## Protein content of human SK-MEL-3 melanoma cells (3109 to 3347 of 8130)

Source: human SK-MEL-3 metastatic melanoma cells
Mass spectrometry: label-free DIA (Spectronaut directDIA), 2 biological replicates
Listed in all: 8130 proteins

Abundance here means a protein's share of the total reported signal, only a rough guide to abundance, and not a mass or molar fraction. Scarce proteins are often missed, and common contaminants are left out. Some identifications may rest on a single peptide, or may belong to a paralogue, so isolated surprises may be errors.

3109. Casein kinase I isoform epsilon (CSNK1E) [P49674] — 45 ppm
3110. MICAL-like protein 1 (MICALL1) [Q8N3F8] — 45 ppm
3111. Zinc transporter ZIP1 (SLC39A1) [Q9NY26] — 45 ppm
3112. ERI1 exoribonuclease 3 (ERI3) [O43414] — 45 ppm
3113. H(+)/Cl(-) exchange transporter 3 (CLCN3) [P51790] — 45 ppm
3114. 6-phosphofructo-2-kinase/fructose-2,6-bisphosphatase 2 (PFKFB2) [O60825] — 45 ppm
3115. Endoplasmic reticulum membrane protein complex subunit 7 (EMC7) [Q9NPA0] — 45 ppm
3116. Charged multivesicular body protein 7 (CHMP7) [Q8WUX9] — 45 ppm
3117. Protein mono-ADP-ribosyltransferase PARP4 (PARP4) [Q9UKK3] — 45 ppm
3118. Tryptophan--tRNA ligase, mitochondrial (WARS2) [Q9UGM6] — 45 ppm
3119. Acylphosphatase-1 (ACYP1) [P07311] — 45 ppm
3120. GMP reductase 2 (GMPR2) [Q9P2T1] — 45 ppm
3121. CUGBP Elav-like family member 1 (CELF1) [Q92879] — 45 ppm
3122. Exosome complex component RRP45 (EXOSC9) [Q06265] — 45 ppm
3123. Carbonic anhydrase 14 (CA14) [Q9ULX7] — 45 ppm
3124. Diphosphoinositol polyphosphate phosphohydrolase 1 (NUDT3) [O95989] — 45 ppm
3125. LYR motif-containing protein 4 (LYRM4) [Q9HD34] — 45 ppm
3126. Glutamate dehydrogenase 2, mitochondrial (GLUD2) [P49448] — 45 ppm
3127. Enoyl-[acyl-carrier-protein] reductase, mitochondrial (MECR) [Q9BV79] — 45 ppm
3128. Small VCP/p97-interacting protein (SVIP) [Q8NHG7] — 45 ppm
3129. Nibrin (NBN) [O60934] — 45 ppm
3130. Phosphorylated adapter RNA export protein (PHAX) [Q9H814] — 45 ppm
3131. Ribosomal protein uL30-like (RPL7L1) [Q6DKI1] — 45 ppm
3132. HEAT repeat-containing protein 3 (HEATR3) [Q7Z4Q2] — 45 ppm
3133. NADH-ubiquinone oxidoreductase chain 5 (MT-ND5) [P03915] — 45 ppm
3134. Aldehyde dehydrogenase family 16 member A1 (ALDH16A1) [Q8IZ83] — 45 ppm
3135. Ras-related protein Rap-1A (RAP1A) [P62834] — 45 ppm
3136. Interferon-induced 35 kDa protein (IFI35) [P80217] — 45 ppm
3137. Kanadaptin (SLC4A1AP) [Q9BWU0] — 45 ppm
3138. Receptor-type tyrosine-protein phosphatase F (PTPRF) [P10586] — 44 ppm
3139. Large ribosomal subunit protein bL27m (MRPL27) [Q9P0M9] — 44 ppm
3140. ATP-dependent zinc metalloprotease YME1L1 (YME1L1) [Q96TA2] — 44 ppm
3141. Cyclin-dependent kinase 11B (CDK11B) [P21127] — 44 ppm
3142. B-cell receptor-associated protein 29 (BCAP29) [Q9UHQ4] — 44 ppm
3143. Presenilin-1 (PSEN1) [P49768] — 44 ppm
3144. Serine/threonine-protein phosphatase 6 regulatory ankyrin repeat subunit A (ANKRD28) [O15084] — 44 ppm
3145. Sphingomyelin phosphodiesterase (SMPD1) [P17405] — 44 ppm
3146. Retinol dehydrogenase 14 (RDH14) [Q9HBH5] — 44 ppm
3147. Tissue-type plasminogen activator (PLAT) [P00750] — 44 ppm
3148. Transcription and mRNA export factor ENY2 (ENY2) [Q9NPA8] — 44 ppm
3149. YTH domain-containing protein 1 (YTHDC1) [Q96MU7] — 44 ppm
3150. Kinesin light chain 2 (KLC2) [Q9H0B6] — 44 ppm
3151. NF-kappa-B essential modulator (IKBKG) [Q9Y6K9] — 44 ppm
3152. Acyl-coenzyme A thioesterase MBLAC2 (MBLAC2) [Q68D91] — 44 ppm
3153. Zinc finger protein 593 (ZNF593) [O00488] — 44 ppm
3154. Peroxisomal membrane protein PMP34 (SLC25A17) [O43808] — 44 ppm
3155. Aldehyde dehydrogenase X, mitochondrial (ALDH1B1) [P30837] — 44 ppm
3156. Lipase maturation factor 2 (LMF2) [Q9BU23] — 44 ppm
3157. Zinc finger CCHC domain-containing protein 8 (ZCCHC8) [Q6NZY4] — 44 ppm
3158. Plasma membrane calcium-transporting ATPase 4 (ATP2B4) [P23634] — 44 ppm
3159. Ankyrin repeat and SOCS box protein 9 (ASB9) [Q96DX5] — 44 ppm
3160. Coiled-coil domain-containing protein 90B, mitochondrial (CCDC90B) [Q9GZT6] — 44 ppm
3161. Tyrosine-protein kinase BAZ1B (BAZ1B) [Q9UIG0] — 44 ppm
3162. Pantothenate kinase 2, mitochondrial (PANK2) [Q9BZ23] — 44 ppm
3163. Fermitin family homolog 2 (FERMT2) [Q96AC1] — 44 ppm
3164. Pre-mRNA-splicing factor ISY1 homolog (ISY1) [Q9ULR0] — 44 ppm
3165. Vacuolar fusion protein CCZ1 homolog B (CCZ1B/CCZ1) [P86790] — 44 ppm
3166. CDKN2AIP N-terminal-like protein (CDKN2AIPNL) [Q96HQ2] — 44 ppm
3167. Centrosomal protein of 41 kDa (CEP41) [Q9BYV8] — 44 ppm
3168. Protein CLEC16A (CLEC16A) [Q2KHT3] — 44 ppm
3169. Conserved oligomeric Golgi complex subunit 5 (COG5) [Q9UP83] — 44 ppm
3170. Argininosuccinate lyase (ASL) [P04424] — 44 ppm
3171. NHL repeat-containing protein 2 (NHLRC2) [Q8NBF2] — 44 ppm
3172. Ethanolaminephosphotransferase 1 (SELENOI) [Q9C0D9] — 44 ppm
3173. Signal recognition particle 19 kDa protein (SRP19) [P09132] — 44 ppm
3174. SCY1-like protein 2 (SCYL2) [Q6P3W7] — 44 ppm
3175. Retinoblastoma-associated protein (RB1) [P06400] — 44 ppm
3176. Methionine aminopeptidase 1 (METAP1) [P53582] — 44 ppm
3177. STE20-like serine/threonine-protein kinase (SLK) [Q9H2G2] — 44 ppm
3178. THO complex subunit 6 (THOC6) [Q86W42] — 44 ppm
3179. Heat shock 70 kDa protein 13 (HSPA13) [P48723] — 44 ppm
3180. Polypeptide N-acetylgalactosaminyltransferase 12 (GALNT12) [Q8IXK2] — 44 ppm
3181. Transmembrane protein 237 (TMEM237) [Q96Q45] — 44 ppm
3182. LIM and senescent cell antigen-like-containing domain protein 1 (LIMS1) [P48059] — 44 ppm
3183. Regulation of nuclear pre-mRNA domain-containing protein 1A (RPRD1A) [Q96P16] — 44 ppm
3184. Phospholipase A-2-activating protein (PLAA) [Q9Y263] — 44 ppm
3185. Succinate dehydrogenase [ubiquinone] cytochrome b small subunit, mitochondrial (SDHD) [O14521] — 44 ppm
3186. Putative ATP-dependent RNA helicase DHX57 (DHX57) [Q6P158] — 44 ppm
3187. Cytoplasmic protein NCK2 (NCK2) [O43639] — 44 ppm
3188. Nucleolar MIF4G domain-containing protein 1 (NOM1) [Q5C9Z4] — 44 ppm
3189. mRNA-decapping enzyme 1A (DCP1A) [Q9NPI6] — 44 ppm
3190. Protein enabled homolog (ENAH) [Q8N8S7] — 44 ppm
3191. Leucine--tRNA ligase, mitochondrial (LARS2) [Q15031] — 44 ppm
3192. High affinity copper uptake protein 1 (SLC31A1) [O15431] — 43 ppm
3193. Syntaxin-binding protein 2 (STXBP2) [Q15833] — 43 ppm
3194. Vesicle transport protein SEC20 (BNIP1) [Q12981] — 43 ppm
3195. 18S rRNA aminocarboxypropyltransferase (TSR3) [Q9UJK0] — 43 ppm
3196. Conserved oligomeric Golgi complex subunit 8 (COG8) [Q96MW5] — 43 ppm
3197. Disintegrin and metalloproteinase domain-containing protein 10 (ADAM10) [O14672] — 43 ppm
3198. RNA-binding protein 12B (RBM12B) [Q8IXT5] — 43 ppm
3199. Cyclin-dependent kinase 4 (CDK4) [P11802] — 43 ppm
3200. 5'-nucleotidase (NT5E) [P21589] — 43 ppm
3201. Maleylacetoacetate isomerase (GSTZ1) [O43708] — 43 ppm
3202. Pumilio homolog 3 (PUM3) [Q15397] — 43 ppm
3203. Adenylate kinase isoenzyme 6 (AK6) [Q9Y3D8] — 43 ppm
3204. Protein PRRC2A (PRRC2A) [P48634] — 43 ppm
3205. Peptidyl-prolyl cis-trans isomerase-like 4 (PPIL4) [Q8WUA2] — 43 ppm
3206. Striatin-4 (STRN4) [Q9NRL3] — 43 ppm
3207. Lipid droplet-regulating VLDL assembly factor AUP1 (AUP1) [Q9Y679] — 43 ppm
3208. Cleavage and polyadenylation specificity factor subunit 3 (CPSF3) [Q9UKF6] — 43 ppm
3209. THO complex subunit 1 (THOC1) [Q96FV9] — 43 ppm
3210. Tetratricopeptide repeat protein 4 (TTC4) [O95801] — 43 ppm
3211. SWI/SNF-related matrix-associated actin-dependent regulator of chromatin subfamily B member 1 (SMARCB1) [Q12824] — 43 ppm
3212. Poly(A) polymerase alpha (PAPOLA) [P51003] — 43 ppm
3213. Focal adhesion kinase 1 (PTK2) [Q05397] — 43 ppm
3214. Protein farnesyltransferase subunit beta (FNTB) [P49356] — 43 ppm
3215. Tight junction protein 2 (TJP2) [Q9UDY2] — 43 ppm
3216. Bifunctional 3'-phosphoadenosine 5'-phosphosulfate synthase 2 (PAPSS2) [O95340] — 43 ppm
3217. Exocyst complex component 6B (EXOC6B) [Q9Y2D4] — 43 ppm
3218. ER membrane protein complex subunit 8 (EMC8) [O43402] — 43 ppm
3219. Dimethyladenosine transferase 2, mitochondrial (TFB2M) [Q9H5Q4] — 43 ppm
3220. Cyclin-G-associated kinase (GAK) [O14976] — 43 ppm
3221. Coiled-coil and C2 domain-containing protein 1A (CC2D1A) [Q6P1N0] — 43 ppm
3222. Slit homolog 1 protein (SLIT1) [O75093] — 43 ppm
3223. Liprin-alpha-1 (PPFIA1) [Q13136] — 43 ppm
3224. Chromobox protein homolog 5 (CBX5) [P45973] — 43 ppm
3225. p21-activated protein kinase-interacting protein 1 (PAK1IP1) [Q9NWT1] — 43 ppm
3226. Phosphoinositide 3-kinase regulatory subunit 4 (PIK3R4) [Q99570] — 43 ppm
3227. Protein YIF1A (YIF1A) [O95070] — 43 ppm
3228. P2X purinoceptor 4 (P2RX4) [Q99571] — 43 ppm
3229. Nonsense-mediated mRNA decay factor SMG7 (SMG7) [Q92540] — 42 ppm
3230. Branched-chain-amino-acid aminotransferase, mitochondrial (BCAT2) [O15382] — 42 ppm
3231. U2 small nuclear ribonucleoprotein B'' (SNRPB2) [P08579] — 42 ppm
3232. 2-aminoethanethiol dioxygenase (ADO) [Q96SZ5] — 42 ppm
3233. Ribosomal oxygenase 2 (RIOX2) [Q8IUF8] — 42 ppm
3234. Mitochondrial import inner membrane translocase subunit TIM16 (PAM16) [Q9Y3D7] — 42 ppm
3235. Vacuolar protein sorting-associated protein 37B (VPS37B) [Q9H9H4] — 42 ppm
3236. Integrin alpha-6 (ITGA6) [P23229] — 42 ppm
3237. Sterol O-acyltransferase 1 (SOAT1) [P35610] — 42 ppm
3238. Centrosomal protein of 170 kDa (CEP170) [Q5SW79] — 42 ppm
3239. RNA-binding protein 3 (RBM3) [P98179] — 42 ppm
3240. Golgin subfamily A member 3 (GOLGA3) [Q08378] — 42 ppm
3241. Actin-binding protein WASF2 (WASF2) [Q9Y6W5] — 42 ppm
3242. Short/branched chain specific acyl-CoA dehydrogenase, mitochondrial (ACADSB) [P45954] — 42 ppm
3243. Exocyst complex component 1 (EXOC1) [Q9NV70] — 42 ppm
3244. Thioredoxin-like protein 4A (TXNL4A) [P83876] — 42 ppm
3245. Protein unc-119 homolog B (UNC119B) [A6NIH7] — 42 ppm
3246. BRO1 domain-containing protein BROX (BROX) [Q5VW32] — 42 ppm
3247. Conserved oligomeric Golgi complex subunit 7 (COG7) [P83436] — 42 ppm
3248. Galactosylgalactosylxylosylprotein 3-beta-glucuronosyltransferase 3 (B3GAT3) [O94766] — 42 ppm
3249. Hydroxysteroid dehydrogenase-like protein 2 (HSDL2) [Q6YN16] — 42 ppm
3250. Something about silencing protein 10 (UTP3) [Q9NQZ2] — 42 ppm
3251. Interferon-induced transmembrane protein 3 (IFITM3) [Q01628] — 42 ppm
3252. Queuine tRNA-ribosyltransferase catalytic subunit 1 (QTRT1) [Q9BXR0] — 42 ppm
3253. BTB/POZ domain-containing protein KCTD12 (KCTD12) [Q96CX2] — 42 ppm
3254. Mitochondrial inner membrane protein Mpv17 (MPV17) [P39210] — 42 ppm
3255. Homer protein homolog 3 (HOMER3) [Q9NSC5] — 42 ppm
3256. Mevalonate kinase (MVK) [Q03426] — 42 ppm
3257. WASP homolog-associated protein with actin, membranes and microtubules (WHAMM) [Q8TF30] — 42 ppm
3258. V-type proton ATPase 116 kDa subunit a 2 (ATP6V0A2) [Q9Y487] — 42 ppm
3259. Leukosialin (SPN) [P16150] — 42 ppm
3260. Exosome complex component CSL4 (EXOSC1) [Q9Y3B2] — 42 ppm
3261. Glutaryl-CoA dehydrogenase, mitochondrial (GCDH) [Q92947] — 42 ppm
3262. Tuberin (TSC2) [P49815] — 42 ppm
3263. Ribonucleases P/MRP protein subunit POP1 (POP1) [Q99575] — 42 ppm
3264. Uridine-cytidine kinase 1 (UCK1) [Q9HA47] — 41 ppm
3265. Phosphatidylinositol 3-kinase catalytic subunit type 3 (PIK3C3) [Q8NEB9] — 41 ppm
3266. Chromosome alignment-maintaining phosphoprotein 1 (CHAMP1) [Q96JM3] — 41 ppm
3267. NAD-dependent protein deacetylase sirtuin-3, mitochondrial (SIRT3) [Q9NTG7] — 41 ppm
3268. Protein SAAL1 (SAAL1) [Q96ER3] — 41 ppm
3269. 55 kDa erythrocyte membrane protein (MPP1) [Q00013] — 41 ppm
3270. Exocyst complex component 3 (EXOC3) [O60645] — 41 ppm
3271. NADH dehydrogenase [ubiquinone] 1 alpha subcomplex assembly factor 4 (NDUFAF4) [Q9P032] — 41 ppm
3272. Ubiquitin carboxyl-terminal hydrolase 32 (USP32) [Q8NFA0] — 41 ppm
3273. Band 4.1-like protein 3 (EPB41L3) [Q9Y2J2] — 41 ppm
3274. Retinoblastoma-binding protein 5 (RBBP5) [Q15291] — 41 ppm
3275. Structural maintenance of chromosomes flexible hinge domain-containing protein 1 (SMCHD1) [A6NHR9] — 41 ppm
3276. ADP-ribose pyrophosphatase, mitochondrial (NUDT9) [Q9BW91] — 41 ppm
3277. Atlastin-3 (ATL3) [Q6DD88] — 41 ppm
3278. L-2-hydroxyglutarate dehydrogenase, mitochondrial (L2HGDH) [Q9H9P8] — 41 ppm
3279. Eukaryotic elongation factor 2 kinase (EEF2K) [O00418] — 41 ppm
3280. Prolyl endopeptidase-like (PREPL) [Q4J6C6] — 41 ppm
3281. Leucine-rich repeat-containing protein 57 (LRRC57) [Q8N9N7] — 41 ppm
3282. Serine palmitoyltransferase 1 (SPTLC1) [O15269] — 41 ppm
3283. Ran-binding protein 3 (RANBP3) [Q9H6Z4] — 41 ppm
3284. Mechanosensitive cation channel TMEM63A (TMEM63A) [O94886] — 41 ppm
3285. COP9 signalosome complex subunit 7a (COPS7A) [Q9UBW8] — 41 ppm
3286. WD repeat-containing protein 74 (WDR74) [Q6RFH5] — 41 ppm
3287. Aldehyde dehydrogenase, mitochondrial (ALDH2) [P05091] — 41 ppm
3288. Pyruvate carboxylase, mitochondrial (PC) [P11498] — 41 ppm
3289. Transmembrane protein 115 (TMEM115) [Q12893] — 41 ppm
3290. Mortality factor 4-like protein 2 (MORF4L2) [Q15014] — 41 ppm
3291. Tyrosine-protein phosphatase non-receptor type 9 (PTPN9) [P43378] — 41 ppm
3292. DnaJ homolog subfamily C member 5 (DNAJC5) [Q9H3Z4] — 41 ppm
3293. DNA-directed RNA polymerases I and III subunit RPAC2 (POLR1D) [P0DPB6] — 41 ppm
3294. Serine hydrolase BPHL (BPHL) [Q86WA6] — 41 ppm
3295. F-box/LRR-repeat protein 18 (FBXL18) [Q96ME1] — 41 ppm
3296. Secretory carrier-associated membrane protein 2 (SCAMP2) [O15127] — 41 ppm
3297. Small ribosomal subunit protein uS14 (RPS29) [P62273] — 41 ppm
3298. Serine/threonine-protein phosphatase 1 regulatory subunit 10 (PPP1R10) [Q96QC0] — 41 ppm
3299. Actin-related protein 10 (ACTR10) [Q9NZ32] — 41 ppm
3300. Deoxycytidine kinase (DCK) [P27707] — 41 ppm
3301. Conserved oligomeric Golgi complex subunit 4 (COG4) [Q9H9E3] — 41 ppm
3302. A-kinase anchor protein 8-like (AKAP8L) [Q9ULX6] — 41 ppm
3303. RNA-binding protein 34 (RBM34) [P42696] — 41 ppm
3304. Beta-secretase 2 (BACE2) [Q9Y5Z0] — 40 ppm
3305. Lambda-crystallin homolog (CRYL1) [Q9Y2S2] — 40 ppm
3306. Oxidized purine nucleoside triphosphate hydrolase (NUDT1) [P36639] — 40 ppm
3307. Transcriptional repressor protein YY1 (YY1) [P25490] — 40 ppm
3308. Zinc finger CCCH-type antiviral protein 1-like (ZC3HAV1L) [Q96H79] — 40 ppm
3309. Serine/threonine-protein kinase Nek7 (NEK7) [Q8TDX7] — 40 ppm
3310. Zinc finger protein 385A (ZNF385A) [Q96PM9] — 40 ppm
3311. Remodeling and spacing factor 1 (RSF1) [Q96T23] — 40 ppm
3312. Serine/threonine-protein phosphatase 6 catalytic subunit (PPP6C) [O00743] — 40 ppm
3313. Conserved oligomeric Golgi complex subunit 1 (COG1) [Q8WTW3] — 40 ppm
3314. 5,6-dihydroxyindole-2-carboxylic acid oxidase (TYRP1) [P17643] — 40 ppm
3315. Exosome complex component 10 (EXOSC10) [Q01780] — 40 ppm
3316. Type 1 phosphatidylinositol 4,5-bisphosphate 4-phosphatase (PIP4P1) [Q86T03] — 40 ppm
3317. Myocyte-specific enhancer factor 2D (MEF2D) [Q14814] — 40 ppm
3318. Cysteine-rich PDZ-binding protein (CRIPT) [Q9P021] — 40 ppm
3319. Protein tyrosine phosphatase type IVA 1 (PTP4A1) [Q93096] — 40 ppm
3320. Testis-expressed protein 10 (TEX10) [Q9NXF1] — 40 ppm
3321. Cell adhesion molecule 1 (CADM1) [Q9BY67] — 40 ppm
3322. Acyl-coenzyme A diphosphatase FITM2 (FITM2) [Q8N6M3] — 40 ppm
3323. Cleavage and polyadenylation specificity factor subunit 4 (CPSF4) [O95639] — 40 ppm
3324. Magnesium-dependent phosphatase 1 (MDP1) [Q86V88] — 40 ppm
3325. Pleckstrin homology domain-containing family B member 2 (PLEKHB2) [Q96CS7] — 40 ppm
3326. Bifunctional polynucleotide phosphatase/kinase (PNKP) [Q96T60] — 40 ppm
3327. TSC22 domain family protein 2 (TSC22D2) [O75157] — 40 ppm
3328. Transducin-like enhancer protein 1 (TLE1) [Q04724] — 40 ppm
3329. Mucolipin-1 (MCOLN1) [Q9GZU1] — 40 ppm
3330. CDGSH iron-sulfur domain-containing protein 1 (CISD1) [Q9NZ45] — 40 ppm
3331. DCN1-like protein 5 (DCUN1D5) [Q9BTE7] — 40 ppm
3332. RNA demethylase ALKBH5 (ALKBH5) [Q6P6C2] — 40 ppm
3333. E3 ubiquitin-protein ligase BRE1B (RNF40) [O75150] — 40 ppm
3334. Rho family-interacting cell polarization regulator 1 (RIPOR1) [Q6ZS17] — 40 ppm
3335. Septin-4 (SEPTIN4) [O43236] — 40 ppm
3336. Zinc finger protein ubi-d4 (DPF2) [Q92785] — 40 ppm
3337. Integrator complex subunit 14 (INTS14) [Q96SY0] — 40 ppm
3338. Integrator complex subunit 3 (INTS3) [Q68E01] — 40 ppm
3339. Frataxin, mitochondrial (FXN) [Q16595] — 40 ppm
3340. Active breakpoint cluster region-related protein (ABR) [Q12979] — 40 ppm
3341. Glutamyl-tRNA(Gln) amidotransferase subunit B, mitochondrial (GATB) [O75879] — 40 ppm
3342. Coronin-7 (CORO7) [P57737] — 40 ppm
3343. Metastasis-associated protein MTA3 (MTA3) [Q9BTC8] — 40 ppm
3344. Ribonuclease P protein subunit p25 (RPP25) [Q9BUL9] — 40 ppm
3345. Rab11 family-interacting protein 5 (RAB11FIP5) [Q9BXF6] — 40 ppm
3346. Rap1 GTPase-activating protein 1 (RAP1GAP) [P47736] — 40 ppm
3347. Coiled-coil domain-containing protein 22 (CCDC22) [O60826] — 40 ppm